## ADP ribosylation factor like GTPase 5B (ARL5B) in Sus scrofa

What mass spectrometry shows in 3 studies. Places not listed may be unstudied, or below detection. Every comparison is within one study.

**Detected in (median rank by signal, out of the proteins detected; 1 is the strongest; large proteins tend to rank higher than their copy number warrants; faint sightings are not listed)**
* anterior pituitary cells [no. 3300 of 6400 (1 study)]
* pituitary gland [no. 3700 of 6400 (1 study)]
* pancreatic ductal organoids [no. 5800 of 8300 (1 study)]